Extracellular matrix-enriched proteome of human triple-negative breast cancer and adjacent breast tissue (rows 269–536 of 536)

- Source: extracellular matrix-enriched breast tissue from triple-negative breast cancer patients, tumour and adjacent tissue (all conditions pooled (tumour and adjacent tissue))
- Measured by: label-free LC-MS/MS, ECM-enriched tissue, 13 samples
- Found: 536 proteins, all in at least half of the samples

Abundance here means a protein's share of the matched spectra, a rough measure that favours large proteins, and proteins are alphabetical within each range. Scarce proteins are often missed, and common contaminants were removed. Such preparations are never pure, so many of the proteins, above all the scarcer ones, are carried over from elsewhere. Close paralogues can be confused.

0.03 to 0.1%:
- ANXA5
- ANXA6; known location: cytoplasm and melanosome
- APOA2; known location: secreted
- APOA4; known location: secreted
- ARF4; known location: Golgi and membrane
- ARPC2; known location: cytoplasm and cytoskeleton
- ASPH; known location: endoplasmic reticulum and sarcoplasmic reticulum membrane
- ATP5F1D; known location: mitochondrion
- ATP5PF; known location: mitochondrion
- B2M; known location: secreted and cell surface
- BANF1; known location: nucleus and chromosome
- BUB3; known location: nucleus and chromosome
- C4A; known location: secreted and synapse
- C5; known location: secreted and target cell membrane
- C7; known location: secreted and target cell membrane
- C9; known location: secreted and target cell membrane
- CALU; known location: endoplasmic reticulum and Golgi
- CAMK2D; known location: cell membrane and sarcolemma
- CAPZB; known location: cytoplasm and cytoskeleton
- CCT4; known location: cytoplasm and melanosome
- CD44; known location: cell membrane and cell projection
- CFH; known location: secreted
- CHMP4B; known location: cytoplasm and cytosol
- CISD1; known location: mitochondrion
- CLTA; known location: cytoplasmic vesicle membrane and membrane
- COLGALT1; known location: endoplasmic reticulum
- COPB2; known location: cytoplasm and cytosol
- COX4I1; known location: mitochondrion
- COX6B1; known location: mitochondrion
- CTSB; known location: lysosome and melanosome
- CTSD; known location: lysosome and melanosome
- CTSG; known location: cell membrane and cytoplasmic granule
- DBN1; known location: cytoplasm and cell projection
- DHX15; known location: nucleus and nucleolus
- DLD; known location: mitochondrion and nucleus
- DNAJA2; known location: membrane
- DNAJB11; known location: endoplasmic reticulum
- DPT; known location: secreted and extracellular space
- DPYSL3; known location: cytoplasm and cell projection
- DYNLL1; known location: cytoplasm and cytoskeleton
- EFEMP1; known location: secreted and extracellular space
- FBL; known location: nucleus and nucleolus
- GLG1; known location: Golgi and cytoplasm
- GNAI2; known location: cytoplasm and cytoskeleton
- GSTP1; known location: cytoplasm and mitochondrion
- H1-10; known location: nucleus and chromosome
- H2AZ1; known location: nucleus and chromosome
- HBA1
- HDLBP; known location: cytoplasm and nucleus
- HLA-DRB1; known location: cell membrane and endoplasmic reticulum
- HNRNPH1; known location: nucleus and nucleoplasm
- HNRNPL; known location: nucleus and nucleoplasm
- HNRNPUL2; known location: nucleus
- HYOU1; known location: endoplasmic reticulum
- IFI16; known location: nucleus and cytoplasm
- IMPDH2; known location: cytoplasm and nucleus
- KIF5B; known location: cytoplasm and cytoskeleton
- KPNB1; known location: cytoplasm and nucleus
- LAMA4; known location: secreted and extracellular space
- LAMB1; known location: secreted and extracellular space
- LRPPRC; known location: mitochondrion and nucleus
- LUC7L2; known location: nucleus and nucleoplasm
- MACROH2A2; known location: nucleus and chromosome
- MARCKSL1; known location: cytoplasm and cytoskeleton
- MATR3; known location: nucleus
- MSN; known location: cell membrane and cytoplasm
- MT-CO2; known location: mitochondrion
- MVP; known location: cytoplasm and nucleus
- MYH11; known location: melanosome
- MYO1D; known location: cytoplasm and perikaryon
- MYOF; known location: cell membrane and nucleus
- NDRG1; known location: cytoplasm and cytosol
- NDUFA4; known location: mitochondrion
- NID2; known location: secreted and extracellular space
- NNT; known location: mitochondrion
- NONO; known location: nucleus and nucleolus
- NOP56; known location: nucleus and nucleolus
- NOP58; known location: nucleus and nucleolus
- Immunoglobulin lambda-1 light chain (P0DOX8); known location: secreted and cell membrane
- PA2G4; known location: cytoplasm and nucleus
- PDCD6IP; known location: cytoplasm and cytosol
- PDIA6; known location: endoplasmic reticulum and cell membrane
- PLOD1; known location: rough endoplasmic reticulum membrane
- PRDX2; known location: cytoplasm
- PRDX6; known location: cytoplasm and lysosome
- PRKDC; known location: nucleus and nucleolus
- PTBP1; known location: nucleus
- PTGES3; known location: cytoplasm
- RAB10; known location: cytoplasmic vesicle membrane and Golgi
- RAB7A; known location: cytoplasmic vesicle and phagosome membrane
- RPL10A; known location: cytoplasm
- RPL13A; known location: cytoplasm
- RPL15; known location: cytoplasm
- RPL18A; known location: cytoplasm
- RPL19; known location: cytoplasm
- RPL23A; known location: cytoplasm and nucleus
- RPL26; known location: cytoplasm
- RPL27A; known location: cytoplasm
- RPL31; known location: cytoplasm
- RPL35A; known location: cytoplasm
- RPL36A; known location: cytoplasm
- RPL6; known location: cytoplasm and cytosol
- RPS15A; known location: cytoplasm and nucleus
- RPS20; known location: cytoplasm
- RPS28; known location: cytoplasm and cytosol
- RPS6; known location: cytoplasm and nucleus
- RPS7; known location: cytoplasm and cytoskeleton
- RPS9; known location: cytoplasm and nucleus
- RTN4; known location: endoplasmic reticulum and cell membrane
- RUVBL1; known location: nucleus and nucleoplasm
- SDHA; known location: mitochondrion
- SEC22B; known location: endoplasmic reticulum and Golgi
- SEC61A1; known location: endoplasmic reticulum
- SFXN1; known location: mitochondrion
- SLC25A24; known location: mitochondrion
- SLC25A6; known location: mitochondrion and membrane
- SMARCA5; known location: nucleus and chromosome
- SNRPD2; known location: cytoplasm and cytosol
- SPCS3; known location: endoplasmic reticulum
- SRPRB; known location: endoplasmic reticulum
- SRSF6; known location: nucleus
- SSBP1; known location: mitochondrion
- STOM; known location: cell membrane and cytoplasm
- STT3A; known location: endoplasmic reticulum
- SYNGR2; known location: cytoplasmic vesicle membrane and cytoplasmic vesicle
- TAF15; known location: nucleus and cytoplasm
- TAGLN2
- TMED2; known location: cytoplasmic vesicle membrane and cytoplasmic vesicle
- TMEM43; known location: endoplasmic reticulum and nucleus
- TOR1AIP1; known location: nucleus
- TPR; known location: nucleus and nuclear pore complex
- TRA2B; known location: nucleus
- TUBB3; known location: cytoplasm and cytoskeleton
- TUFM; known location: mitochondrion
- VAPA; known location: endoplasmic reticulum and cell membrane
- VASP; known location: cytoplasm and cytoskeleton
- VCL; known location: cell membrane and cell junction
- WDR1; known location: cytoplasm and cytoskeleton
- XRCC5; known location: nucleus and nucleolus
- YBX1; known location: cytoplasm and nucleus
- YWHAB; known location: cytoplasm and melanosome
- YWHAG; known location: cytoplasm and cytosol
- YWHAH
- ZMPSTE24; known location: endoplasmic reticulum and nucleus

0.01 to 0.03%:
- ACTR2; known location: cytoplasm and cytoskeleton
- ANPEP; known location: cell membrane
- APCS; known location: secreted
- ARCN1; known location: cytoplasm and Golgi
- ARPC1B; known location: cytoplasm and cytoskeleton
- ATAD3A; known location: mitochondrion
- ATP5ME; known location: mitochondrion
- ATP5PO; known location: mitochondrion
- ATP6V1E1; known location: apical cell membrane and cytoplasmic vesicle
- ATP6V1G1; known location: apical cell membrane
- C6; known location: secreted and target cell membrane
- CAPRIN1; known location: cytoplasm and cytoplasmic ribonucleoprotein granule
- CAT; known location: peroxisome
- CBR1; known location: cytoplasm
- CCT6A; known location: cytoplasm
- CD47; known location: cell membrane
- CD59; known location: cell membrane and secreted
- CD9; known location: cell membrane and membrane
- CLPTM1; known location: membrane
- CNN2
- CNP; known location: membrane and melanosome
- COL18A1; known location: secreted and extracellular space
- COL5A1; known location: secreted and extracellular space
- COX5A; known location: mitochondrion
- DEK; known location: nucleus
- DYNC1I2; known location: cytoplasm and cytoskeleton
- EIF2S1; known location: cytoplasm and stress granule
- EIF2S3; known location: cytoplasm and cytosol
- EIF6; known location: cytoplasm and nucleus
- EPRS1; known location: cytoplasm and cytosol
- ERH; known location: nucleus
- ERP44; known location: endoplasmic reticulum
- F2; known location: secreted and extracellular space
- GNB2; known location: cytoplasm and perinuclear region
- GNG10; known location: cell membrane
- GSTK1; known location: peroxisome
- H2AC21; known location: nucleus and chromosome
- HBD
- HK1; known location: mitochondrion and cytoplasm
- HNRNPA0; known location: nucleus
- HNRNPA1; known location: nucleus and cytoplasm
- HNRNPD; known location: nucleus and cytoplasm
- HNRNPH3; known location: nucleus
- HP; known location: secreted
- HP1BP3; known location: nucleus and chromosome
- HSPE1; known location: mitochondrion
- IST1; known location: cytoplasmic vesicle and cytoplasm
- ITIH1; known location: secreted
- KPNA2; known location: cytoplasm and nucleus
- LAMP1; known location: lysosome and endosome membrane
- LCP1; known location: cytoplasm and cytoskeleton
- LDHA; known location: cytoplasm
- LEMD2; known location: nucleus and cytoplasm
- LMAN2; known location: endoplasmic reticulum and Golgi
- LSP1; known location: cell membrane
- MECP2; known location: nucleus
- MGP; known location: secreted
- MLEC; known location: endoplasmic reticulum
- NAGK
- NDUFS1; known location: mitochondrion
- NDUFV1; known location: mitochondrion
- NOMO1; known location: endoplasmic reticulum
- NUP93; known location: nucleus and nuclear pore complex
- PAICS
- PALLD; known location: cytoplasm and cytoskeleton
- PDHB; known location: mitochondrion
- PLIN2; known location: membrane and lipid droplet
- PPP1CB; known location: cytoplasm and nucleus
- PRKAR1A; known location: cell membrane
- PSMC2; known location: cytoplasm
- RAB11B; known location: recycling endosome membrane and cytoplasmic vesicle
- RAB32; known location: mitochondrion and cytoplasmic vesicle
- RAB6A; known location: Golgi and cytoplasmic vesicle
- RANBP2; known location: nucleus and nuclear pore complex
- RBBP4; known location: nucleus and chromosome
- RBM4B; known location: nucleus and nucleolus
- RBM8A; known location: nucleus and cytoplasm
- RCC1; known location: nucleus and chromosome
- RHOG; known location: cell membrane
- RNH1; known location: cytoplasm and nucleus
- RPL10; known location: cytoplasm
- RPL11; known location: nucleus and nucleolus
- RPL17; known location: cytoplasm
- RPL18; known location: cytoplasm and cytosol
- RPL24; known location: cytoplasm
- RPL5; known location: cytoplasm and nucleus
- RPL8; known location: cytoplasm
- RPS16; known location: cytoplasm and nucleus
- RPS5; known location: cytoplasm and nucleus
- RRP1; known location: nucleus and nucleolus
- RSL1D1; known location: nucleus and nucleolus
- RTCB; known location: nucleus and cytoplasm
- RUVBL2; known location: nucleus and nucleoplasm
- S100A10
- S100A4; known location: secreted and nucleus
- S100A6; known location: nucleus and cytoplasm
- SAP18; known location: nucleus and cytoplasm
- SEC62; known location: endoplasmic reticulum
- SEPTIN2; known location: cytoplasm and cytoskeleton
- SEPTIN9; known location: cytoplasm and cytoskeleton
- SERBP1; known location: cytoplasm and nucleus
- SERPINC1; known location: secreted and extracellular space
- SLC3A2; known location: apical cell membrane and cell membrane
- SNRPF; known location: cytoplasm and cytosol
- SQOR; known location: mitochondrion
- SRP14; known location: cytoplasm
- SRSF7; known location: nucleus and cytoplasm
- ST13P4; known location: cytoplasm
- STAT1; known location: cytoplasm and nucleus
- TFRC; known location: cell membrane and melanosome
- TKT
- TMED10; known location: endoplasmic reticulum and Golgi
- TMPO; known location: nucleus and chromosome
- TMX1; known location: endoplasmic reticulum and mitochondrion
- TMX4; known location: nucleus and endoplasmic reticulum
- TOMM40; known location: mitochondrion
- TPM3; known location: cytoplasm and cytoskeleton
- TXN; known location: nucleus and cytoplasm
- UBE2N; known location: nucleus and cytoplasm
- UQCRFS1P1; known location: membrane
- VAMP3; known location: early endosome membrane and recycling endosome membrane
- VAMP8; known location: lysosome and early endosome membrane
- VAPB; known location: endoplasmic reticulum
- VAT1; known location: cytoplasm and mitochondrion